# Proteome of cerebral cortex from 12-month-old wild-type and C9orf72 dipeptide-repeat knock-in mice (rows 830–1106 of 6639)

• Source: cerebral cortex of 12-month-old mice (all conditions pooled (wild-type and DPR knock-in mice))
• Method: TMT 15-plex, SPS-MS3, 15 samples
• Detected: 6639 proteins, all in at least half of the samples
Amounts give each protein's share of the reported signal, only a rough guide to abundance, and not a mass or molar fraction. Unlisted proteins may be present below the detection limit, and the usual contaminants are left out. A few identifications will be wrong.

Probable proton-coupled zinc antiporter SLC30A3 (Slc30a3) [P97441]: 0.024%; Heterogeneous nuclear ribonucleoprotein H2 (Hnrnph2) [P70333]: 0.024%; Non-POU domain-containing octamer-binding protein (Nono) [Q99K48]: 0.024%; Mitogen-activated protein kinase 10 (Mapk10) [Q61831]: 0.024%; ELAV-like protein 4 (Elavl4) [Q61701]: 0.024%; Isocitrate dehydrogenase [NADP], mitochondrial (Idh2) [P54071]: 0.024%; Small ribosomal subunit protein eS4 (Rps4x) [P62702]: 0.024%; Sodium-dependent neutral amino acid transporter SLC6A17 (Slc6a17) [Q8BJI1]: 0.024%; (E3-independent) E2 ubiquitin-conjugating enzyme UBE2O (Ube2o) [Q6ZPJ3]: 0.024%; Glutamate receptor ionotropic, NMDA 1 (Grin1) [P35438]: 0.024%.
NSFL1 cofactor p47 (Nsfl1c) [Q9CZ44]: 0.024%; Amyloid-beta precursor protein (App) [P12023]: 0.024%; Apolipoprotein E (Apoe) [P08226]: 0.024%; Eukaryotic initiation factor 4A-III (Eif4a3) [Q91VC3]: 0.024%; Heterogeneous nuclear ribonucleoprotein Q (Syncrip) [Q7TMK9]: 0.024%; Dual specificity mitogen-activated protein kinase kinase 4 (Map2k4) [P47809]: 0.024%; Cullin-2 (Cul2) [Q9D4H8]: 0.024%; Activator of 90 kDa heat shock protein ATPase homolog 1 (Ahsa1) [Q8BK64]: 0.024%; Coatomer subunit beta' (Copb2) [O55029]: 0.024%; Tyrosine--tRNA ligase, cytoplasmic (Yars1) [Q91WQ3]: 0.024%.
Monoglyceride lipase (Mgll) [O35678]: 0.024%; NADH-ubiquinone oxidoreductase chain 4 (Mtnd4) [P03911]: 0.023%; Intermembrane lipid transfer protein VPS13C (Vps13c) [Q8BX70]: 0.023%; Serine/threonine-protein phosphatase 2A activator (Ptpa) [P58389]: 0.023%; NADH dehydrogenase [ubiquinone] iron-sulfur protein 7, mitochondrial (Ndufs7) [Q9DC70]: 0.023%; Serine/threonine-protein kinase PAK 1 (Pak1) [O88643]: 0.023%; Coronin-1B (Coro1b) [Q9WUM3]: 0.023%; Acyl-coenzyme A thioesterase THEM4 (Them4) [Q3UUI3]: 0.023%; Heat shock 70 kDa protein 1A (Hspa1a) [Q61696]: 0.023%; Kelch repeat and BTB domain-containing protein 11 (Kbtbd11) [Q8BNW9]: 0.023%.
F-box only protein 2 (Fbxo2) [Q80UW2]: 0.023%; Phosphatidylinositol transfer protein alpha isoform (Pitpna) [P53810]: 0.023%; Staphylococcal nuclease domain-containing protein 1 (Snd1) [Q78PY7]: 0.023%; Interleukin enhancer-binding factor 2 (Ilf2) [Q9CXY6]: 0.023%; Hydroxyacylglutathione hydrolase, mitochondrial (Hagh) [Q99KB8]: 0.023%; Dematin (Dmtn) [Q9WV69]: 0.023%; Large ribosomal subunit protein eL30 (Rpl30) [P62889]: 0.023%; Rap guanine nucleotide exchange factor 2 (Rapgef2) [Q8CHG7]: 0.023%; Myosin regulatory light chain 12B (Myl12b) [Q3THE2]: 0.023%; Protein phosphatase 1H (Ppm1h) [Q3UYC0]: 0.023%.
Rap guanine nucleotide exchange factor 4 (Rapgef4) [Q9EQZ6]: 0.023%; ATPase family AAA domain-containing protein 3A (Atad3a) [Q925I1]: 0.023%; Ras-related protein Rab-11B (Rab11b/Rab11a) [P46638]: 0.023%; Eukaryotic translation initiation factor 4 gamma 3 (Eif4g3) [Q80XI3]: 0.023%; NADH dehydrogenase [ubiquinone] 1 beta subcomplex subunit 7 (Ndufb7) [Q9CR61]: 0.023%; NADH dehydrogenase [ubiquinone] 1 subunit C2 (Ndufc2) [Q9CQ54]: 0.023%; Histone-lysine N-methyltransferase SETD7 (Setd7) [Q8VHL1]: 0.023%; Chromobox protein homolog 3 (Cbx3) [P23198]: 0.023%; Kinesin-1 heavy chain (Kif5b) [Q61768]: 0.023%; RasGAP-activating-like protein 1 (Rasal1) [Q9Z268]: 0.023%.
Coatomer subunit alpha (Copa) [Q8CIE6]: 0.023%; Protein PALS2 (Pals2) [Q9JLB0]: 0.023%; Xaa-Pro aminopeptidase 1 (Xpnpep1) [Q6P1B1]: 0.023%; Myosin-11 (Myh11) [O08638]: 0.023%; Gelsolin (Gsn) [P13020]: 0.023%; Vesicle-associated membrane protein-associated protein A (Vapa) [Q9WV55]: 0.022%; Arf-GAP with SH3 domain, ANK repeat and PH domain-containing protein 1 (Asap1) [Q9QWY8]: 0.022%; Cadherin-2 (Cdh2) [P15116]: 0.022%; COP9 signalosome complex subunit 5 (Cops5) [O35864]: 0.022%; Lupus La protein homolog (Ssb) [P32067]: 0.022%.
Splicing factor 3B subunit 3 (Sf3b3) [Q921M3]: 0.022%; Nuclear transport factor 2 (Nutf2) [P61971]: 0.022%; 26S proteasome non-ATPase regulatory subunit 4 (Psmd4) [O35226]: 0.022%; Intersectin-1 (Itsn1) [Q9Z0R4]: 0.022%; Large ribosomal subunit protein uL4 (Rpl4) [Q9D8E6]: 0.022%; Serine protease inhibitor A3K (Serpina3k) [P07759]: 0.022%; Protein NDRG3 (Ndrg3) [Q9QYF9]: 0.022%; Glycine--tRNA ligase (Gars1) [Q9CZD3]: 0.022%; 26S proteasome non-ATPase regulatory subunit 12 (Psmd12) [Q9D8W5]: 0.022%; Signal transducing adapter molecule 1 (Stam) [P70297]: 0.022%.
Alpha-actinin-2 (Actn2) [Q9JI91]: 0.022%; Serine/threonine-protein kinase PAK 2 (Pak2) [Q8CIN4]: 0.022%; Ras-related protein Rab-35 (Rab35) [Q6PHN9]: 0.022%; Small ribosomal subunit protein eS27 (Rps27) [Q6ZWU9]: 0.022%; C-1-tetrahydrofolate synthase, cytoplasmic (Mthfd1) [Q922D8]: 0.022%; Small ribosomal subunit protein uS13 (Rps18) [P62270]: 0.022%; Calpain-2 catalytic subunit (Capn2) [O08529]: 0.022%; Actin-binding LIM protein 1 (Ablim1) [Q8K4G5]: 0.022%; Cold shock domain-containing protein E1 (Csde1) [Q91W50]: 0.022%; NADH dehydrogenase [ubiquinone] 1 alpha subcomplex subunit 6 (Ndufa6) [Q9CQZ5]: 0.022%.
Rho GTPase-activating protein 32 (Arhgap32) [Q811P8]: 0.022%; NCK-interacting protein with SH3 domain (Nckipsd) [Q9ESJ4]: 0.022%; BTB/POZ domain-containing protein 8 (Btbd8) [D3YUB6]: 0.022%; Small ribosomal subunit protein uS8 (Rps15a) [P62245]: 0.022%; NADH dehydrogenase [ubiquinone] 1 alpha subcomplex subunit 8 (Ndufa8) [Q9DCJ5]: 0.022%; Actin-related protein 3B (Actr3b) [Q641P0]: 0.022%; Ankyrin-1 (Ank1) [Q02357]: 0.022%; PC4 and SFRS1-interacting protein (Psip1) [Q99JF8]: 0.022%; ADP-ribosylation factor GTPase-activating protein 1 (Arfgap1) [Q9EPJ9]: 0.022%; NADH dehydrogenase [ubiquinone] 1 beta subcomplex subunit 4 (Ndufb4) [Q9CQC7]: 0.022%.
Large ribosomal subunit protein uL5 (Rpl11) [Q9CXW4]: 0.022%; Tight junction protein 1 (Tjp1) [P39447]: 0.022%; Brefeldin A-inhibited guanine nucleotide-exchange protein 2 (Arfgef2) [A2A5R2]: 0.022%; Mitogen-activated protein kinase 3 (Mapk3) [Q63844]: 0.022%; Lysophosphatidylserine lipase ABHD12 (Abhd12) [Q99LR1]: 0.022%; Septin-2 (Septin2) [P42208]: 0.022%; Myelin-associated oligodendrocyte basic protein (Mobp) [Q9D2P8]: 0.022%; Centromere protein V (Cenpv) [Q9CXS4]: 0.022%; Tetratricopeptide repeat protein 7B (Ttc7b) [E9Q6P5]: 0.022%; Peptidyl-prolyl cis-trans isomerase FKBP4 (Fkbp4) [P30416]: 0.021%.
Leucine--tRNA ligase, cytoplasmic (Lars1) [Q8BMJ2]: 0.021%; Leukocyte elastase inhibitor A (Serpinb1a) [Q9D154]: 0.021%; Disintegrin and metalloproteinase domain-containing protein 23 (Adam23) [Q9R1V7]: 0.021%; Hepatocyte growth factor-regulated tyrosine kinase substrate (Hgs) [Q99LI8]: 0.021%; Septin-4 (Septin4) [P28661]: 0.021%; Thimet oligopeptidase (Thop1) [Q8C1A5]: 0.021%; Afadin (Afdn) [Q9QZQ1]: 0.021%; Small COPII coat GTPase SAR1A (Sar1a) [P36536]: 0.021%; Deubiquitinating protein VCPIP1 (Vcpip1) [Q8CDG3]: 0.021%; Disco-interacting protein 2 homolog B (Dip2b) [Q3UH60]: 0.021%.
Misshapen-like kinase 1 (Mink1) [Q9JM52]: 0.021%; E3 SUMO-protein ligase RanBP2 (Ranbp2) [Q9ERU9]: 0.021%; Trifunctional purine biosynthetic protein adenosine-3 (Gart) [Q64737]: 0.021%; Unconventional myosin-Id (Myo1d) [Q5SYD0]: 0.021%; U5 small nuclear ribonucleoprotein 200 kDa helicase (Snrnp200) [Q6P4T2]: 0.021%; Adenylosuccinate synthetase isozyme 2 (Adss2) [P46664]: 0.021%; Exportin-2 (Cse1l) [Q9ERK4]: 0.021%; 3-ketoacyl-CoA thiolase, mitochondrial (Acaa2) [Q8BWT1]: 0.021%; Peroxisomal multifunctional enzyme type 2 (Hsd17b4) [P51660]: 0.021%; ATP synthase F(0) complex subunit k, mitochondrial (Atp5mk) [Q78IK2]: 0.021%.
Oxysterol-binding protein-related protein 1 (Osbpl1a) [Q91XL9]: 0.021%; SH3 domain-binding glutamic acid-rich-like protein 3 (Sh3bgrl3) [Q91VW3]: 0.021%; Hsp90 co-chaperone Cdc37 (Cdc37) [Q61081]: 0.021%; Endonuclease domain-containing 1 protein (Endod1) [Q8C522]: 0.021%; Unconventional myosin-VI (Myo6) [Q64331]: 0.021%; Centrosomal protein of 170 kDa (Cep170) [Q6A065]: 0.021%; Eukaryotic translation initiation factor 3 subunit C (Eif3c) [Q8R1B4]: 0.021%; Aminopeptidase B (Rnpep) [Q8VCT3]: 0.021%; Twinfilin-2 (Twf2) [Q9Z0P5]: 0.021%; Proteasome subunit alpha type-4 (Psma4) [Q9R1P0]: 0.021%.
Microtubule-associated protein RP/EB family member 3 (Mapre3) [Q6PER3]: 0.021%; Serine/threonine-protein phosphatase 2A catalytic subunit alpha isoform (Ppp2ca) [P63330]: 0.021%; Neurabin-2 (Ppp1r9b) [Q6R891]: 0.02%; Transcription elongation factor A protein-like 5 (Tceal5) [Q8CCT4]: 0.02%; 4-trimethylaminobutyraldehyde dehydrogenase (Aldh9a1) [Q9JLJ2]: 0.02%; 26S proteasome regulatory subunit 6B (Psmc4) [P54775]: 0.02%; Protein SET (Set) [Q9EQU5]: 0.02%; Guanine nucleotide-binding protein subunit alpha-11 (Gna11) [P21278]: 0.02%; C-Jun-amino-terminal kinase-interacting protein 4 (Spag9) [Q58A65]: 0.02%; Isoleucine--tRNA ligase, cytoplasmic (Iars1) [Q8BU30]: 0.02%.
Guanine nucleotide-binding protein G(q) subunit alpha (Gnaq) [P21279]: 0.02%; Receptor-type tyrosine-protein phosphatase S (Ptprs) [B0V2N1]: 0.02%; Disks large-associated protein 4 (Dlgap4) [B1AZP2]: 0.02%; Eukaryotic translation initiation factor 4 gamma 1 (Eif4g1) [Q6NZJ6]: 0.02%; E3 ubiquitin-protein ligase RNF14 (Rnf14) [Q9JI90]: 0.02%; Rho GTPase-activating protein 1 (Arhgap1) [Q5FWK3]: 0.02%; Cytoplasmic dynein 1 intermediate chain 1 (Dync1i1) [O88485]: 0.02%; Cytoplasmic dynein 1 light intermediate chain 2 (Dync1li2) [Q6PDL0]: 0.02%; Basigin (Bsg) [P18572]: 0.02%; Aggrecan core protein (Acan) [Q61282]: 0.02%.
Serine hydrolase RBBP9 (Rbbp9) [O88851]: 0.02%; 26S proteasome non-ATPase regulatory subunit 13 (Psmd13) [Q9WVJ2]: 0.02%; Ermin (Ermn) [Q5EBJ4]: 0.02%; Potassium voltage-gated channel subfamily A member 1 (Kcna1) [P16388]: 0.02%; Proteasome subunit beta type-1 (Psmb1) [O09061]: 0.02%; Serine/threonine-protein phosphatase 2A 56 kDa regulatory subunit gamma isoform (Ppp2r5c) [Q60996]: 0.02%; Solute carrier family 2, facilitated glucose transporter member 1 (Slc2a1) [P17809]: 0.02%; Rab GTPase-binding effector protein 1 (Rabep1) [O35551]: 0.02%; Synaptosomal-associated protein 47 (Snap47) [Q8R570]: 0.02%; Guanine nucleotide-binding protein G(I)/G(S)/G(O) subunit gamma-3 (Gng3) [P63216]: 0.02%.
Heat shock-related 70 kDa protein 2 (Hspa2) [P17156]: 0.02%; N-acylneuraminate cytidylyltransferase (Cmas) [Q99KK2]: 0.02%; Heterochromatin protein 1-binding protein 3 (Hp1bp3) [Q3TEA8]: 0.02%; Cell adhesion molecule 3 (Cadm3) [Q99N28]: 0.02%; Protein disulfide-isomerase A6 (Pdia6) [Q922R8]: 0.02%; Cyclin-dependent kinase-like 5 (Cdkl5) [Q3UTQ8]: 0.02%; SPARC-like protein 1 (Sparcl1) [P70663]: 0.02%; F-box only protein 41 (Fbxo41) [Q6NS60]: 0.02%; Dolichyl-diphosphooligosaccharide--protein glycosyltransferase subunit 2 (Rpn2) [Q9DBG6]: 0.02%; Guanine nucleotide-binding protein G(s) subunit alpha isoforms XLas (Gnas) [Q6R0H7]: 0.02%.
Hypoxia up-regulated protein 1 (Hyou1) [Q9JKR6]: 0.02%; Twinfilin-1 (Twf1) [Q91YR1]: 0.019%; Neutral alpha-glucosidase AB (Ganab) [Q8BHN3]: 0.019%; Metabotropic glutamate receptor 5 (Grm5) [Q3UVX5]: 0.019%; WD repeat-containing protein 47 (Wdr47) [Q8CGF6]: 0.019%; Phenylalanine--tRNA ligase beta subunit (Farsb) [Q9WUA2]: 0.019%; Inactive phospholipase C-like protein 2 (Plcl2) [Q8K394]: 0.019%; Prostaglandin-H2 D-isomerase (Ptgds) [O09114]: 0.019%; Ras-related protein Rap-1b (Rap1b) [Q99JI6]: 0.019%; ATPase GET3 (Get3) [O54984]: 0.019%.
LIM and SH3 domain protein 1 (Lasp1) [Q61792]: 0.019%; cAMP-dependent protein kinase type I-alpha regulatory subunit (Prkar1a) [Q9DBC7]: 0.019%; F-actin-capping protein subunit beta (Capzb) [P47757]: 0.019%; Coronin-2B (Coro2b) [Q8BH44]: 0.019%; Eukaryotic translation initiation factor 3 subunit L (Eif3l) [Q8QZY1]: 0.019%; Myosin light polypeptide 6 (Myl6) [Q60605]: 0.019%; Large ribosomal subunit protein P2 (Rplp2) [P99027]: 0.019%; GRIP1-associated protein 1 (Gripap1) [Q8VD04]: 0.019%; Destrin (Dstn) [Q9R0P5]: 0.019%; Proteasome subunit beta type-6 (Psmb6) [Q60692]: 0.019%.
Ras-related protein Rab-18 (Rab18) [P35293]: 0.019%; Protein transport protein Sec23A (Sec23a) [Q01405]: 0.019%; Centrosomal protein of 170 kDa protein B (Cep170b) [Q80U49]: 0.019%; Sodium/potassium-transporting ATPase subunit beta-3 (Atp1b3) [P97370]: 0.019%; PEX5-related protein (Pex5l) [Q8C437]: 0.019%; Ubiquitin carboxyl-terminal hydrolase 14 (Usp14) [Q9JMA1]: 0.019%; ADP-ribosylation factor-like protein 3 (Arl3) [Q9WUL7]: 0.019%; Ubiquitin carboxyl-terminal hydrolase isozyme L3 (Uchl3) [Q9JKB1]: 0.019%; Disks large-associated protein 2 (Dlgap2) [Q8BJ42]: 0.019%; RAB11-binding protein RELCH (Relch) [Q148V7]: 0.019%.
Sideroflexin-5 (Sfxn5) [Q925N0]: 0.019%; Methyl-CpG-binding protein 2 (Mecp2) [Q9Z2D6]: 0.019%; Interleukin enhancer-binding factor 3 (Ilf3) [Q9Z1X4]: 0.019%; Serine/threonine-protein phosphatase 2B catalytic subunit beta isoform (Ppp3cb) [P48453]: 0.019%; Ras-specific guanine nucleotide-releasing factor 2 (Rasgrf2) [P70392]: 0.019%; Syntaxin-binding protein 5-like (Stxbp5l) [Q5DQR4]: 0.019%; Rho GTPase-activating protein 26 (Arhgap26) [Q6ZQ82]: 0.019%; Exportin-7 (Xpo7) [Q9EPK7]: 0.019%; Pyridoxal kinase (Pdxk) [Q8K183]: 0.019%; Pyridoxal phosphate homeostasis protein (Plpbp) [Q9Z2Y8]: 0.019%.
Proteasome subunit alpha type-3 (Psma3) [O70435]: 0.019%; RNA-binding protein FUS (Fus) [P56959]: 0.019%; Complement component 1 Q subcomponent-binding protein, mitochondrial (C1qbp) [O35658]: 0.019%; Phospholipid phosphatase 3 (Plpp3) [Q99JY8]: 0.019%; 3-hydroxyisobutyryl-CoA hydrolase, mitochondrial (Hibch) [Q8QZS1]: 0.019%; Sodium/calcium exchanger 1 (Slc8a1) [P70414]: 0.019%; Vigilin (Hdlbp) [Q8VDJ3]: 0.019%; Alpha-1,3/1,6-mannosyltransferase ALG2 (Alg2) [Q9DBE8]: 0.019%; Teneurin-4 (Tenm4) [Q3UHK6]: 0.019%; Inactive phospholipase C-like protein 1 (Plcl1) [Q3USB7]: 0.019%.
Geranylgeranyl transferase type-2 subunit alpha (Rabggta) [Q9JHK4]: 0.019%; Guanine nucleotide-binding protein-like 1 (Gnl1) [P36916]: 0.018%; Protein TANC2 (Tanc2) [A2A690]: 0.018%; Protein arginine N-methyltransferase 1 (Prmt1) [Q9JIF0]: 0.018%; COP9 signalosome complex subunit 1 (Gps1) [Q99LD4]: 0.018%; Diphosphoinositol polyphosphate phosphohydrolase 1 (Nudt3) [Q9JI46]: 0.018%; Elongin-C (Eloc) [P83940]: 0.018%; Peptidyl-prolyl cis-trans isomerase D (Ppid) [Q9CR16]: 0.018%; Syndetin (Vps50) [Q8CI71]: 0.018%; Astrocytic phosphoprotein PEA-15 (Pea15) [Q62048]: 0.018%.
Calcium/calmodulin-dependent protein kinase kinase 2 (Camkk2) [Q8C078]: 0.018%; Cytoplasmic aconitate hydratase (Aco1) [P28271]: 0.018%; Oxaloacetate tautomerase Fahd2a, mitochondrial (Fahd2a) [Q3TC72]: 0.018%; Kalirin (Kalrn) [A2CG49]: 0.018%; Inositol-trisphosphate 3-kinase A (Itpka) [Q8R071]: 0.018%; Large ribosomal subunit protein uL6 (Rpl9) [P51410]: 0.018%; Very long-chain specific acyl-CoA dehydrogenase, mitochondrial (Acadvl) [P50544]: 0.018%; Heme oxygenase 2 (Hmox2) [O70252]: 0.018%; ELAV-like protein 1 (Elavl1) [P70372]: 0.018%; Medium-chain acyl-CoA ligase ACSF2, mitochondrial (Acsf2) [Q8VCW8]: 0.018%.
von Willebrand factor A domain-containing protein 5A (Vwa5a) [Q99KC8]: 0.018%; Endoplasmic reticulum resident protein 29 (Erp29) [P57759]: 0.018%; Glucose-6-phosphate 1-dehydrogenase X (G6pdx) [Q00612]: 0.018%; COP9 signalosome complex subunit 2 (Cops2) [P61202]: 0.018%; Gamma-aminobutyric acid receptor subunit alpha-1 (Gabra1) [P62812]: 0.018%; UDP-glucose:glycoprotein glucosyltransferase 1 (Uggt1) [Q6P5E4]: 0.018%; CLIP-associating protein 1 (Clasp1) [Q80TV8]: 0.018%; Cadherin-13 (Cdh13) [Q9WTR5]: 0.018%; Ras-related protein Rab-4B (Rab4b) [Q91ZR1]: 0.018%; Dual specificity protein phosphatase 3 (Dusp3) [Q9D7X3]: 0.018%.
Ephrin type-A receptor 4 (Epha4) [Q03137]: 0.018%; Calsyntenin-1 (Clstn1) [Q9EPL2]: 0.018%; Histidine--tRNA ligase, cytoplasmic (Hars1) [Q61035]: 0.018%; Signal-induced proliferation-associated 1-like protein 1 (Sipa1l1) [Q8C0T5]: 0.018%; Enolase-phosphatase E1 (Enoph1) [Q8BGB7]: 0.018%; Neuronal pentraxin-1 (Nptx1) [Q62443]: 0.018%; EPM2A-interacting protein 1 (Epm2aip1) [Q8VEH5]: 0.018%; Ankyrin repeat and sterile alpha motif domain-containing protein 1B (Anks1b) [Q8BIZ1]: 0.018%; von Willebrand factor A domain-containing protein 8 (Vwa8) [Q8CC88]: 0.018%; 2-iminobutanoate/2-iminopropanoate deaminase (Rida) [P52760]: 0.018%.
Cell cycle and apoptosis regulator protein 2 (Ccar2) [Q8VDP4]: 0.018%; Guanine nucleotide-binding protein subunit alpha-13 (Gna13) [P27601]: 0.018%; Thioredoxin-like protein 1 (Txnl1) [Q8CDN6]: 0.018%; MAP6 domain-containing protein 1 (Map6d1) [Q14BB9]: 0.018%; Dedicator of cytokinesis protein 3 (Dock3) [Q8CIQ7]: 0.018%; Liprin-alpha-2 (Ppfia2) [Q8BSS9]: 0.018%; Citramalyl-CoA lyase, mitochondrial (Clybl) [Q8R4N0]: 0.018%; Cullin-5 (Cul5) [Q9D5V5]: 0.018%; AP-3 complex subunit mu-2 (Ap3m2) [Q8R2R9]: 0.018%; Prolyl endopeptidase-like (Prepl) [Q8C167]: 0.018%.
UBX domain-containing protein 6 (Ubxn6) [Q99PL6]: 0.018%; Dynein light chain roadblock-type 1 (Dynlrb1) [P62627]: 0.018%; MAGUK p55 subfamily member 3 (Mpp3) [O88910]: 0.018%; Acylphosphatase-1 (Acyp1) [P56376]: 0.018%; Tropomodulin-2 (Tmod2) [Q9JKK7]: 0.018%; CDGSH iron-sulfur domain-containing protein 1 (Cisd1) [Q91WS0]: 0.018%; V-type proton ATPase subunit D (Atp6v1d) [P57746]: 0.018%.